orf19.7097, RRM domain-containing protein in Candida albicans

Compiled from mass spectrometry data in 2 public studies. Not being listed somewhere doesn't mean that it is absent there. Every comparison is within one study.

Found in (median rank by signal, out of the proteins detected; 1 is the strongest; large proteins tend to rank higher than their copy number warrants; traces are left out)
cultured cells — rank 800 of 3300 (1 study)
bone marrow-derived macrophages (Mus musculus with Candida albicans) — rank 3400 of 9300 (1 study)

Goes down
Candida albicans SC5314 cells | Lee medium vs YNB minimal medium | 2x (n=4)